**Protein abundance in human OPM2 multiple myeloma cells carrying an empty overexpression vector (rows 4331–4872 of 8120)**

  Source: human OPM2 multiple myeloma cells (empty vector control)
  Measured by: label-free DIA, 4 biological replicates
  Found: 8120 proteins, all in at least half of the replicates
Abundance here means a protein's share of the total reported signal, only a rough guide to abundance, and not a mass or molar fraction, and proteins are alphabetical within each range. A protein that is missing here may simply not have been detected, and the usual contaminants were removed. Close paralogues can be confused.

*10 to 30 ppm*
  Mth938 domain-containing protein (AAMDC)
  ATP-binding cassette sub-family B member 10, mitochondrial (ABCB10)
  Acyl-CoA-binding domain-containing protein 6 (ACBD6)
  Adrenocortical dysplasia protein homolog (ACD)
  Acyl-coenzyme A thioesterase 1 (ACOT1)
  Long-chain-fatty-acid--CoA ligase 5 (ACSL5)
  Actin-related protein 5 (ACTR5)
  Adhesion G protein-coupled receptor E5 (ADGRE5)
  Adhesion G protein-coupled receptor L2 (ADGRL2)
  Afadin (AFDN)
  Kynurenine formamidase (AFMID)
  A-kinase anchor protein 1, mitochondrial (AKAP1)
  A-kinase anchor protein 10, mitochondrial (AKAP10)
  A-kinase anchor protein 11 (AKAP11)
  A-kinase anchor protein 13 (AKAP13)
  A-kinase anchor protein 9 (AKAP9)
  Proline-rich AKT1 substrate 1 (AKT1S1)
  Alpha-ketoglutarate-dependent dioxygenase alkB homolog 4 (ALKBH4)
  Centrosome-associated protein ALMS1 (ALMS1)
  Nuclear protein AMMECR1 (AMMECR1)
  Protein AMN1 homolog (AMN1)
  AMP deaminase 1 (AMPD1)
  Ankyrin repeat domain-containing protein 13A (ANKRD13A)
  Serine/threonine-protein phosphatase 6 regulatory ankyrin repeat subunit A (ANKRD28)
  Ankyrin repeat domain-containing protein 50 (ANKRD50)
  Anoctamin-6 (ANO6)
  AP-3 complex subunit sigma-2 (AP3S2)
  Amyloid-beta A4 precursor protein-binding family A member 2 (APBA2)
  ADP-ribosylation factor-related protein 1 (ARFRP1)
  Arginase-2, mitochondrial (ARG2)
  Arginine and glutamate-rich protein 1 (ARGLU1)
  Protein ARK2N (ARK2N)
  Armadillo repeat-containing protein 10 (ARMC10)
  Arylsulfatase A (ARSA)
  Activating signal cointegrator 1 complex subunit 2 (ASCC2)
  Cyclic AMP-dependent transcription factor ATF-2 (ATF2)
  Autophagy-related protein 101 (ATG101)
  Autophagy-related protein 2 homolog A (ATG2A)
  Autophagy protein 5 (ATG5)
  Phospholipid-transporting ATPase IG (ATP11C)
  Plasma membrane calcium-transporting ATPase 1 (ATP2B1)
  Plasma membrane calcium-transporting ATPase 4 (ATP2B4)
  ATP synthase F(0) complex subunit k, mitochondrial (ATP5MK)
  Beta-1,4-galactosyltransferase 1 (B4GALT1)
  Bcl2-associated agonist of cell death (BAD)
  Bromodomain adjacent to zinc finger domain protein 1A (BAZ1A)
  HMG box transcription factor BBX (BBX)
  Bcl-2-like protein 13 (BCL2L13)
  B-cell CLL/lymphoma 9 protein (BCL9)
  BCLAF1 and THRAP3 family member 3 (BCLAF3)
  Beclin-1 (BECN1)
  BET1-like protein (BET1L)
  Class A basic helix-loop-helix protein 15 (BHLHA15)
  Baculoviral IAP repeat-containing protein 5 (BIRC5)
  Biogenesis of lysosome-related organelles complex 1 subunit 6 (BLOC1S6)
  Bridge-like lipid transfer protein family member 3B (BLTP3B)
  Bcl-2-modifying factor (BMF)
  BMP-2-inducible protein kinase (BMP2K)
  Bone morphogenetic protein 8B (BMP8B)
  Bromodomain-containing protein 1 (BRD1)
  Bromodomain-containing protein 8 (BRD8)
  Peregrin (BRPF1)
  Bromodomain and PHD finger-containing protein 3 (BRPF3)
  Mitotic checkpoint serine/threonine-protein kinase BUB1 beta (BUB1B)
  Uncharacterized protein C19orf47 (C19orf47)
  UPF0690 protein C1orf52 (C1orf52)
  Complement C3 (C3)
  UPF0489 protein C5orf22 (C5orf22)
  Carbonic anhydrase 9 (CA9)
  Calcium/calmodulin-dependent protein kinase type II subunit gamma (CAMK2G)
  Cullin-associated NEDD8-dissociated protein 2 (CAND2)
  Adenylyl cyclase-associated protein 2 (CAP2)
  Calpain-15 (CAPN15)
  Calpain-7 (CAPN7)
  Coiled-coil domain-containing protein 117 (CCDC117)
  Centrosomal protein CCDC61 (CCDC61)
  Cyclin-D1-binding protein 1 (CCNDBP1)
  Cyclin-H (CCNH)
  Centriolar coiled-coil protein of 110 kDa (CCP110)
  Serine-rich coiled-coil domain-containing protein 1 (CCSER1)
  CD320 antigen (CD320)
  Cell division cycle protein 27 homolog (CDC27)
  Ubiquitin-conjugating enzyme E2 R1 (CDC34)
  Cdc42 effector protein 4 (CDC42EP4)
  Borealin (CDCA8)
  Cyclin-dependent kinase 11A (CDK11A)
  Cyclin-dependent kinase 13 (CDK13)
  Cyclin-dependent kinase 16 (CDK16)
  Cyclin-dependent kinase 7 (CDK7)
  Cyclin-dependent kinase 8 (CDK8)
  Cyclin-dependent kinase inhibitor 1B (CDKN1B)
  Major centromere autoantigen B (CENPB)
  Centromere protein C (CENPC)
  Centromere protein H (CENPH)
  Centrosomal protein of 135 kDa (CEP135)
  Centrosomal protein of 55 kDa (CEP55)
  Centrosomal protein of 57 kDa (CEP57)
  Cocaine esterase (CES2)
  MICOS complex subunit MIC25 (CHCHD6)
  Coiled-coil-helix-coiled-coil-helix domain-containing protein 7 (CHCHD7)
  Choline kinase alpha (CHKA)
  Choline/ethanolamine kinase (CHKB)
  Protein cholesin (CHLSN)
  Charged multivesicular body protein 6 (CHMP6)
  Calcineurin B homologous protein 1 (CHP1)
  Chondroitin sulfate synthase 1 (CHSY1)
  Inhibitor of nuclear factor kappa-B kinase subunit alpha (CHUK)
  CLK4-associating serine/arginine rich protein (CLASRP)
  Chloride intracellular channel protein 2 (CLIC2)
  CAP-Gly domain-containing linker protein 1 (CLIP1)
  Dual specificity protein kinase CLK3 (CLK3)
  Bis(monoacylglycero)phosphate synthase CLN5 (CLN5)
  Carboxymethylenebutenolidase homolog (CMBL)
  Cx9C motif-containing protein 4 (CMC4)
  CKLF-like MARVEL transmembrane domain-containing protein 6 (CMTM6)
  CCR4-NOT transcription complex subunit 6-like (CNOT6L)
  Conserved oligomeric Golgi complex subunit 1 (COG1)
  Ubiquinone biosynthesis O-methyltransferase, mitochondrial (COQ3)
  Ubiquinone biosynthesis protein COQ9, mitochondrial (COQ9)
  Cytochrome c oxidase assembly protein COX19 (COX19)
  Cytochrome c oxidase subunit 7A2-like, mitochondrial (COX7A2L)
  Carboxypeptidase D (CPD)
  Carnitine O-acetyltransferase (CRAT)
  Cystatin-C (CST3)
  Cystatin-B (CSTB)
  Catenin beta-1 (CTNNB1)
  Death domain-associated protein 6 (DAXX)
  m7GpppN-mRNA hydrolase (DCP2)
  N(G),N(G)-dimethylarginine dimethylaminohydrolase 1 (DDAH1)
  ATP-dependent DNA helicase DDX31 (DDX31)
  DENN domain-containing protein 10 (DENND10)
  Diacylglycerol kinase alpha (DGKA)
  Diacylglycerol kinase zeta (DGKZ)
  Dehydrogenase/reductase SDR family member 7B (DHRS7B)
  Putative ATP-dependent RNA helicase DHX57 (DHX57)
  Endoribonuclease Dicer (DICER1)
  DIS3-like exonuclease 1 (DIS3L)
  DIS3-like exonuclease 2 (DIS3L2)
  DnaJ homolog subfamily B member 12 (DNAJB12)
  DnaJ homolog subfamily C member 17 (DNAJC17)
  DNL-type zinc finger protein (DNLZ)
  Dynamin-1 (DNM1)
  Dedicator of cytokinesis protein 4 (DOCK4)
  2-(3-amino-3-carboxypropyl)histidine synthase subunit 1 (DPH1)
  Diphthine--ammonia ligase (DPH6)
  Sister chromatid cohesion protein DCC1 (DSCC1)
  Kinetochore-associated protein DSN1 homolog (DSN1)
  Dymeclin (DYM)
  Dual specificity tyrosine-phosphorylation-regulated kinase 1A (DYRK1A)
  Transcription factor E2F4 (E2F4)
  Receptor-binding cancer antigen expressed on SiSo cells (EBAG9)
  Evolutionarily conserved signaling intermediate in Toll pathway, mitochondrial (ECSIT)
  Erythroid differentiation-related factor 1 (EDRF1)
  EEF1A lysine methyltransferase 2 (EEF1AKMT2)
  EEF1A lysine methyltransferase 4 (EEF1AKMT4)
  EH domain-binding protein 1 (EHBP1)
  EH domain-containing protein 3 (EHD3)
  Histone-lysine N-methyltransferase EHMT1 (EHMT1)
  eIF-2-alpha kinase GCN2 (EIF2AK4)
  Eukaryotic translation initiation factor 4E transporter (EIF4ENIF1)
  ETS-related transcription factor Elf-2 (ELF2)
  Elongin-A (ELOA)
  Very long chain fatty acid elongase 1 (ELOVL1)
  Elongator complex protein 5 (ELP5)
  ER membrane protein complex subunit 9 (EMC9)
  Structure-specific endonuclease subunit EME1 (EME1)
  EGF domain-specific O-linked N-acetylglucosamine transferase (EOGT)
  General transcription and DNA repair factor IIH helicase subunit XPD (ERCC2)
  Endoplasmic reticulum-Golgi intermediate compartment protein 2 (ERGIC2)
  Glutamate-rich protein 1 (ERICH1)
  N-acetyltransferase ESCO1 (ESCO1)
  Exocyst complex component 1 (EXOC1)
  Protein phosphatase EYA1 (EYA1)
  Constitutive coactivator of PPAR-gamma-like protein 2 (FAM120C)
  Protein FAM168A (FAM168A)
  FAST kinase domain-containing protein 2, mitochondrial (FASTKD2)
  Probable fibrosin-1 (FBRS)
  F-box only protein 22 (FBXO22)
  F-box only protein 3 (FBXO3)
  F-box only protein 30 (FBXO30)
  F-box only protein 7 (FBXO7)
  L-fucose kinase (FCSK)
  Fermitin family homolog 2 (FERMT2)
  Acyl-coenzyme A diphosphatase FITM2 (FITM2)
  FLYWCH-type zinc finger-containing protein 1 (FLYWCH1)
  Formin-like protein 2 (FMNL2)
  Fibronectin type-III domain-containing protein 3A (FNDC3A)
  Fucose-1-phosphate guanylyltransferase (FPGT)
  Protein FRA10AC1 (FRA10AC1)
  Glutamyl-tRNA(Gln) amidotransferase subunit B, mitochondrial (GATB)
  GRIP and coiled-coil domain-containing protein 2 (GCC2)
  Intron Large complex component GCFC2 (GCFC2)
  Gem-associated protein 7 (GEMIN7)
  Gamma-glutamylaminecyclotransferase (GGACT)
  PDZ domain-containing protein GIPC1 (GIPC1)
  ARF GTPase-activating protein GIT2 (GIT2)
  Golgi-associated plant pathogenesis-related protein 1 (GLIPR2)
  Glycosyltransferase 8 domain-containing protein 1 (GLT8D1)
  Ganglioside GM2 activator (GM2A)
  Glucocorticoid modulatory element-binding protein 1 (GMEB1)
  GEM-interacting protein (GMIP)
  Golgi membrane protein 1 (GOLM1)
  GPALPP motifs-containing protein 1 (GPALPP1)
  G patch domain-containing protein 1 (GPATCH1)
  G patch domain-containing protein 8 (GPATCH8)
  GPN-loop GTPase 3 (GPN3)
  Protein GPR108 (GPR108)
  GSK3B-interacting protein (GSKIP)
  Glutathione S-transferase C-terminal domain-containing protein (GSTCD)
  General transcription factor IIH subunit 4 (GTF2H4)
  5-taurinomethyluridine-[tRNA] synthase subunit GTPB3, mitochondrial (GTPBP3)
  G2 and S phase-expressed protein 1 (GTSE1)
  Guanylate cyclase soluble subunit beta-1 (GUCY1B1)
  Histidine--tRNA ligase, mitochondrial (HARS2)
  HAUS augmin-like complex subunit 3 (HAUS3)
  HAUS augmin-like complex subunit 6 (HAUS6)
  Histone deacetylase 4 (HDAC4)
  Guanosine-3',5'-bis(diphosphate) 3'-pyrophosphohydrolase MESH1 (HDDC3)
  Probable E3 ubiquitin-protein ligase HECTD4 (HECTD4)
  Methyltransferase HEMK2 (HEMK2)
  Probable E3 ubiquitin-protein ligase HERC1 (HERC1)
  Protein HEXIM2 (HEXIM2)
  Hypoxia-inducible factor 1-alpha inhibitor (HIF1AN)
  Adenosine 5'-monophosphoramidase HINT3 (HINT3)
  Heme oxygenase 1 (HMOX1)
  Hepatocyte nuclear factor 1-beta (HNF1B)
  Heparan sulfate 2-O-sulfotransferase 1 (HS2ST1)
  Intercellular adhesion molecule 2 (ICAM2)
  Gamma-interferon-inducible lysosomal thiol reductase (IFI30)
  Interleukin-1 receptor accessory protein (IL1RAP)
  Inhibitor of growth protein 3 (ING3)
  Inhibitor of growth protein 4 (ING4)
  INO80 complex subunit C (INO80C)
  INO80 complex subunit E (INO80E)
  Insulin receptor (INSR)
  Integrator complex subunit 4 (INTS4)
  Integrator complex subunit 5 (INTS5)
  Interleukin-1 receptor-associated kinase 1 (IRAK1)
  Intersectin-1 (ITSN1)
  Junctional sarcoplasmic reticulum protein 1 (JSRP1)
  Transcription factor JunD (JUND)
  Katanin p60 ATPase-containing subunit A1 (KATNA1)
  BTB/POZ domain-containing protein KCTD9 (KCTD9)
  Lysine-specific demethylase 4A (KDM4A)
  3-ketodihydrosphingosine reductase (KDSR)
  KH homology domain-containing protein 4 (KHDC4)
  KH domain-containing, RNA-binding, signal transduction-associated protein 2 (KHDRBS2)
  Kinesin-like protein KIF23 (KIF23)
  Kinesin light chain 4 (KLC4)
  Krueppel-like factor 13 (KLF13)
  Small kinetochore-associated protein (KNSTRN)
  Lethal(3)malignant brain tumor-like protein 2 (L3MBTL2)
  Lethal(3)malignant brain tumor-like protein 3 (L3MBTL3)
  Purine nucleoside phosphorylase LACC1 (LACC1)
  Serine beta-lactamase-like protein LACTB, mitochondrial (LACTB)
  Lysocardiolipin acyltransferase 1 (LCLAT1)
  Probable D-lactate dehydrogenase, mitochondrial (LDHD)
  Lymphoid enhancer-binding factor 1 (LEF1)
  Leukocyte receptor cluster member 1 (LENG1)
  LIX1-like protein (LIX1L)
  C2H2-type domain-containing protein (LOC402624)
  Lipoma-preferred partner (LPP)
  DISP complex protein LRCH3 (LRCH3)
  Leucine-rich repeat-containing protein 1 (LRRC1)
  LYR motif-containing protein 4 (LYRM4)
  E3 ubiquitin-protein transferase MAEA (MAEA)
  Epididymis-specific alpha-mannosidase (MAN2B2)
  MAP7 domain-containing protein 3 (MAP7D3)
  Serine/threonine-protein kinase greatwall (MASTL)
  Methylmalonyl-CoA epimerase, mitochondrial (MCEE)
  Mediator of RNA polymerase II transcription subunit 10 (MED10)
  Mediator of RNA polymerase II transcription subunit 31 (MED31)
  Mediator of RNA polymerase II transcription subunit 4 (MED4)
  Mediator of RNA polymerase II transcription subunit 6 (MED6)
  Mediator of RNA polymerase II transcription subunit 9 (MED9)
  Myocyte-specific enhancer factor 2A (MEF2A)
  N(6)-adenosine-methyltransferase non-catalytic subunit METTL14 (METTL14)
  rRNA N(6)-adenosine-methyltransferase METTL5 (METTL5)
  RNA-binding E3 ubiquitin-protein ligase MEX3C (MEX3C)
  Uroporphyrinogen-III synthase (Mgu)
  Mid1-interacting protein 1 (MID1IP1)
  MIF4G domain-containing protein (MIF4GD)
  GATOR2 complex protein MIOS (MIOS)
  Protein MIS12 homolog (MIS12)
  Muskelin (MKLN1)
  Target of rapamycin complex subunit LST8 (MLST8)
  Cyanocobalamin reductase / alkylcobalamin dealkylase (MMACHC)
  ER membrane protein complex subunit 5 (MMGT1)
  CDK-activating kinase assembly factor MAT1 (MNAT1)
  Adenylyltransferase and sulfurtransferase MOCS3 (MOCS3)
  Protein MON2 homolog (MON2)
  Mitochondrial pyruvate carrier 2 (MPC2)
  Large ribosomal subunit protein uL3m (MRPL3)
  Large ribosomal subunit protein bL32m (MRPL32)
  Large ribosomal subunit protein bL35m (MRPL35)
  Small ribosomal subunit protein uS3m (MRPS24)
  Small ribosomal subunit protein uS5m (MRPS5)
  Myocardin-related transcription factor B (MRTFB)
  Male-specific lethal 1 homolog (MSL1)
  Mitochondrial peptide methionine sulfoxide reductase (MSRA)
  Methylenetetrahydrofolate reductase (NADPH) (MTHFR)
  Mitochondrial transcription rescue factor 1 (MTRES1)
  Unconventional myosin-Ib (MYO1B)
  N-alpha-acetyltransferase 16, NatA auxiliary subunit (NAA16)
  N-alpha-acetyltransferase 35, NatC auxiliary subunit (NAA35)
  H/ACA ribonucleoprotein complex non-core subunit NAF1 (NAF1)
  Neurobeachin-like protein 2 (NBEAL2)
  Condensin-2 complex subunit G2 (NCAPG2)
  Cytoplasmic protein NCK2 (NCK2)
  Nck-associated protein 1 (NCKAP1)
  NCK-interacting protein with SH3 domain (NCKIPSD)
  Nuclear receptor coactivator 2 (NCOA2)
  Nuclear receptor coactivator 6 (NCOA6)
  Nuclear distribution protein nudE homolog 1 (NDE1)
  NADH dehydrogenase [ubiquinone] 1 beta subcomplex subunit 7 (NDUFB7)
  E3 ubiquitin-protein ligase NEDD4-like (NEDD4L)
  Nuclear factor related to kappa-B-binding protein (NFRKB)
  NFU1 iron-sulfur cluster scaffold homolog, mitochondrial (NFU1)
  Transcriptional repressor NF-X1 (NFX1)
  Nuclear transcription factor Y subunit alpha (NFYA)
  Nischarin (NISCH)
  Nucleoside diphosphate kinase homolog 7 (NME7)
  NmrA-like family domain-containing protein 1 (NMRAL1)
  Nucleolar protein 8 (NOL8)
  Neurogenic locus notch homolog protein 2 (NOTCH2)
  GATOR1 complex protein NPRL3 (NPRL3)
  Kinetochore-associated protein NSL1 homolog (NSL1)
  Non-structural maintenance of chromosomes element 1 homolog (NSMCE1)
  tRNA (cytosine(72)-C(5))-methyltransferase NSUN6 (NSUN6)
  Endonuclease III-like protein 1 (NTHL1)
  Uridine diphosphate glucose pyrophosphatase NUDT14 (NUDT14)
  8-oxo-dGDP phosphatase NUDT18 (NUDT18)
  Diphosphoinositol polyphosphate phosphohydrolase 2 (NUDT4)
  Nucleoporin NUP42 (NUP42)
  Nucleolar and spindle-associated protein 1 (NUSAP1)
  Inositol polyphosphate 5-phosphatase OCRL (OCRL)
  Origin recognition complex subunit 5 (ORC5)
  Oxysterol-binding protein-related protein 9 (OSBPL9)
  Ubiquitin thioesterase OTUB2 (OTUB2)
  OTU domain-containing protein 4 (OTUD4)
  OTU domain-containing protein 5 (OTUD5)
  P2X purinoceptor 4 (P2RX4)
  Partitioning defective 6 homolog beta (PARD6B)
  Poly(ADP-ribose) glycohydrolase (PARG)
  Protein mono-ADP-ribosyltransferase PARP10 (PARP10)
  Poly [ADP-ribose] polymerase 2 (PARP2)
  Beta-parvin (PARVB)
  Phenazine biosynthesis-like domain-containing protein (PBLD)
  Pre-B-cell leukemia transcription factor 1 (PBX1)
  Pre-B-cell leukemia transcription factor 2 (PBX2)
  Poly(rC)-binding protein 4 (PCBP4)
  [Pyruvate dehydrogenase [acetyl-transferring]]-phosphatase 1, mitochondrial (PDP1)
  Pyruvate dehydrogenase phosphatase regulatory subunit, mitochondrial (PDPR)
  All trans-polyprenyl-diphosphate synthase PDSS2 (PDSS2)
  Peroxisomal membrane protein PEX16 (PEX16)
  Peroxisomal targeting signal 1 receptor (PEX5)
  Protein-glucosylgalactosylhydroxylysine glucosidase (PGGHG)
  Phosphatidylinositol 4-kinase type 2-alpha (PI4K2A)
  Phosphatidylinositol 3-kinase regulatory subunit alpha (PIK3R1)
  Serine/threonine-protein kinase N2 (PKN2)
  1-phosphatidylinositol 4,5-bisphosphate phosphodiesterase gamma-1 (PLCG1)
  1-phosphatidylinositol 4,5-bisphosphate phosphodiesterase eta-1 (PLCH1)
  Mismatch repair endonuclease PMS2 (PMS2)
  Protein O-glucosyltransferase 2 (POGLUT2)
  DNA polymerase subunit gamma-1 (POLG)
  DNA-directed RNA polymerase II subunit GRINL1A (POLR2M)
  DNA-directed RNA polymerase III subunit RPC7 (POLR3G)
  Nuclear envelope pore membrane protein POM 121C (POM121C)
  Serine/threonine-protein phosphatase 2A 56 kDa regulatory subunit epsilon isoform (PPP2R5E)
  Serine/threonine-protein phosphatase 6 regulatory subunit 2 (PPP6R2)
  PR domain zinc finger protein 10 (PRDM10)
  Protein kinase C iota type (PRKCI)
  Protein arginine N-methyltransferase 9 (PRMT9)
  Protein PRR14L (PRR14L)
  Receptor-type tyrosine-protein phosphatase C (PTPRC)
  tRNA pseudouridine(38/39) synthase (PUS3)
  Pygopus homolog 2 (PYGO2)
  Glutaminyl-peptide cyclotransferase-like protein (QPCTL)
  Ras-related protein Rab-24 (RAB24)
  Ras-related protein Rab-28 (RAB28)
  RAD51-associated protein 1 (RAD51AP1)
  Ran-binding protein 10 (RANBP10)
  Rap guanine nucleotide exchange factor 1 (RAPGEF1)
  Ras GTPase-activating protein 1 (RASA1)
  Ras GTPase-activating protein 3 (RASA3)
  RNA-binding protein 45 (RBM45)
  Regulatory factor X-associated protein (RFXAP)
  Regulator of G-protein signaling 3 (RGS3)
  Rhophilin-2 (RHPN2)
  Rapamycin-insensitive companion of mTOR (RICTOR)
  Serine/threonine-protein kinase RIO2 (RIOK2)
  RecQ-mediated genome instability protein 1 (RMI1)
  E3 ubiquitin-protein transferase RMND5A (RMND5A)
  E3 ubiquitin-protein ligase RNF220 (RNF220)
  E3 ubiquitin-protein ligase RNF34 (RNF34)
  Rho-associated protein kinase 2 (ROCK2)
  RPA-interacting protein (RPAIN)
  RNA polymerase II-associated protein 1 (RPAP1)
  Ribonuclease P protein subunit p14 (RPP14)
  Active regulator of SIRT1 (RPS19BP1)
  Ribosomal protein S6 kinase alpha-1 (RPS6KA1)
  Pseudouridylate synthase RPUSD2 (RPUSD2)
  Ras-related protein R-Ras (RRAS)
  Probable ribosome biogenesis protein RLP24 (RSL24D1)
  Retrotransposon Gag-like protein 8C (RTL8C)
  RUS family member 1 (RUSF1)
  Protein Smaug homolog 2 (SAMD4B)
  Sterile alpha motif domain-containing protein 9 (SAMD9)
  Sterile alpha motif domain-containing protein 9-like (SAMD9L)
  Histone deacetylase complex subunit SAP130 (SAP130)
  Saccharopine dehydrogenase-like oxidoreductase (SCCPDH)
  Protein SCO2 homolog, mitochondrial (SCO2)
  Secernin-3 (SCRN3)
  SCY1-like protein 2 (SCYL2)
  Stromal cell-derived factor 2 (SDF2)
  Sentrin-specific protease 1 (SENP1)
  O-phosphoseryl-tRNA(Sec) selenium transferase (SEPSECS)
  SAGA-associated factor 29 (SGF29)
  Small glutamine-rich tetratricopeptide repeat-containing protein beta (SGTB)
  SH3 and multiple ankyrin repeat domains protein 2 (SHANK2)
  SHC SH2 domain-binding protein 1 (SHCBP1)
  Sigma non-opioid intracellular receptor 1 (SIGMAR1)
  NAD-dependent protein deacetylase sirtuin-3, mitochondrial (SIRT3)
  Solute carrier family 12 member 2 (SLC12A2)
  Solute carrier family 12 member 9 (SLC12A9)
  Sodium bicarbonate cotransporter 3 (SLC4A7)
  Sodium/hydrogen exchanger 6 (SLC9A6)
  Pre-mRNA-splicing factor SLU7 (SLU7)
  Serine/threonine-protein kinase SMG1 (SMG1)
  Nonsense-mediated mRNA decay factor SMG7 (SMG7)
  Nonsense-mediated mRNA decay factor SMG9 (SMG9)
  Small integral membrane protein 20 (SMIM20)
  Sphingomyelin phosphodiesterase 4 (SMPD4)
  Smad nuclear-interacting protein 1 (SNIP1)
  SNF-related serine/threonine-protein kinase (SNRK)
  Sperm-associated antigen 5 (SPAG5)
  Sperm-associated antigen 7 (SPAG7)
  Spartin (SPART)
  SAM pointed domain-containing Ets transcription factor (SPDEF)
  Cytospin-B (SPECC1)
  Cytospin-A (SPECC1L)
  Mitochondrial inner membrane m-AAA protease component paraplegin (SPG7)
  Spindlin-4 (SPIN4)
  Signal peptide peptidase-like 2A (SPPL2A)
  SPRY domain-containing protein 3 (SPRYD3)
  Serine palmitoyltransferase 1 (SPTLC1)
  Protein SPT2 homolog (SPTY2D1)
  S1 RNA-binding domain-containing protein 1 (SRBD1)
  Serum response factor (SRF)
  Microtubule nucleation factor SSNA1 (SSNA1)
  CMP-N-acetylneuraminate-beta-galactosamide-alpha-2,3-sialyltransferase 1 (ST3GAL1)
  Signal transducer and activator of transcription 5B (STAT5B)
  Serine/threonine-protein kinase 38-like (STK38L)
  Striatin-interacting protein 1 (STRIP1)
  Striatin-3 (STRN3)
  Syntaxin-16 (STX16)
  Syntaxin-binding protein 1 (STXBP1)
  Surfeit locus protein 2 (SURF2)
  Histone-lysine N-methyltransferase SUV39H1 (SUV39H1)
  Synaptojanin-2 (SYNJ2)
  SUZ RNA-binding domain-containing (SZRD1)
  TGF-beta-activated kinase 1 and MAP3K7-binding protein 1 (TAB1)
  Transcription initiation factor TFIID subunit 1 (TAF1)
  Transcription initiation factor TFIID subunit 5 (TAF5)
  TBC1 domain family member 24 (TBC1D24)
  G/T mismatch-specific thymine DNA glycosylase (TDG)
  Tyrosyl-DNA phosphodiesterase 1 (TDP1)
  Poly(A) RNA polymerase GLD2 (TENT2)
  Testis-expressed protein 10 (TEX10)
  Protein THEMIS (THEMIS)
  Thiamine-triphosphatase (THTPA)
  TIMELESS-interacting protein (TIPIN)
  Tight junction-associated protein 1 (TJAP1)
  Tight junction protein 2 (TJP2)
  Transducin-like enhancer protein 1 (TLE1)
  Transmembrane emp24 domain-containing protein 7 (TMED7)
  Transmembrane protein 115 (TMEM115)
  Transmembrane protein 126A (TMEM126A)
  Transmembrane protein 214 (TMEM214)
  DGAT1/2-independent enzyme synthesizing storage lipids (TMEM68)
  Transmembrane protein 87A (TMEM87A)
  Transmembrane and ubiquitin-like domain-containing protein 1 (TMUB1)
  Mitochondrial import receptor subunit TOM6 homolog (TOMM6)
  Torsin-3A (TOR3A)
  TOX high mobility group box family member 2 (TOX2)
  TraB domain-containing protein (TRABD)
  TNF receptor-associated factor 2 (TRAF2)
  TRAF3-interacting JNK-activating modulator (TRAF3IP3)
  Trafficking protein particle complex subunit 2 (TRAPPC2/TRAPPC2B)
  Trafficking protein particle complex subunit 8 (TRAPPC8)
  Three-prime repair exonuclease 1 (TREX1)
  E3 ubiquitin-protein ligase TRIM11 (TRIM11)
  E3 ubiquitin-protein ligase TRIM32 (TRIM32)
  E3 ubiquitin-protein ligase TRIM33 (TRIM33)
  E3 ubiquitin-protein ligase TRIM56 (TRIM56)
  TSC22 domain family protein 3 (TSC22D3)
  Tetratricopeptide repeat protein 33 (TTC33)
  Transcription termination factor 2 (TTF2)
  Dual specificity protein kinase TTK (TTK)
  Gamma-tubulin complex component 3 (TUBGCP3)
  Ubiquitin-associated protein 1 (UBAP1)
  Ubiquitin-associated and SH3 domain-containing protein B (UBASH3B)
  Ubiquitin conjugation factor E4 B (UBE4B)
  UbiA prenyltransferase domain-containing protein 1 (UBIAD1)
  RING finger protein 37 (UBOX5)
  Upstream-binding protein 1 (UBP1)
  E3 ubiquitin-protein ligase UBR1 (UBR1)
  Uridine-cytidine kinase-like 1 (UCKL1)
  Uracil-DNA glycosylase (UNG)
  Ubiquitin carboxyl-terminal hydrolase 19 (USP19)
  Ubiquitin carboxyl-terminal hydrolase 3 (USP3)
  Ubiquitin carboxyl-terminal hydrolase 36 (USP36)
  rRNA-processing protein UTP23 homolog (UTP23)
  Protein UXT (UXT)
  Vesicle-associated membrane protein 8 (VAMP8)
  Intermembrane lipid transfer protein VPS13A (VPS13A)
  Syndetin (VPS50)
  Vacuolar protein sorting-associated protein 52 homolog (VPS52)
  Vacuolar protein sorting-associated protein 53 homolog (VPS53)
  WW domain-binding protein 2 (WBP2)
  WD repeat-containing protein 37 (WDR37)
  WD repeat-containing protein 55 (WDR55)
  GATOR2 complex protein WDR59 (WDR59)
  WD repeat-containing protein 76 (WDR76)
  WD repeat domain phosphoinositide-interacting protein 2 (WIPI2)
  NEDD4-like E3 ubiquitin-protein ligase WWP2 (WWP2)
  DNA repair protein XRCC4 (XRCC4)
  YEATS domain-containing protein 4 (YEATS4)
  Zinc finger C3H1 domain-containing protein (ZFC3H1)
  Zinc finger TRAF-type-containing protein 1 (ZFTRAF1)
  Zinc finger MIZ domain-containing protein 2 (ZMIZ2)
  Zinc finger MYND domain-containing protein 11 (ZMYND11)
  Zinc finger protein 148 (ZNF148)
  Zinc finger protein 24 (ZNF24)
  Zinc finger protein 346 (ZNF346)
  Zinc finger protein 516 (ZNF516)
  Zinc finger protein 592 (ZNF592)
  Zinc finger protein 593 (ZNF593)
  Zinc finger protein 609 (ZNF609)
  Box C/D snoRNA protein 1 (ZNHIT6)
  E3 ubiquitin-protein ligase ZNRF2 (ZNRF2)
  Outer kinetochore KNL1 complex subunit ZWINT (ZWINT)